## atpG ATP synthase gamma chain, Enterococcus faecalis [Q831A4]

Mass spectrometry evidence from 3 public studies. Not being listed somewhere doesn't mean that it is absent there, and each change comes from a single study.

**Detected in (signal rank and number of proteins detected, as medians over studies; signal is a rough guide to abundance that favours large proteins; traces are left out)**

  cultured cells [#660 of 1700 (2 studies, 400 to 920)]
  biofilm (Proteus mirabilis with Enterococcus faecalis) [#1400 of 5000 (1 study)]
  biofilm (Proteus mirabilis with Escherichia coli with Enterococcus faecalis) [#1800 of 5700 (1 study)]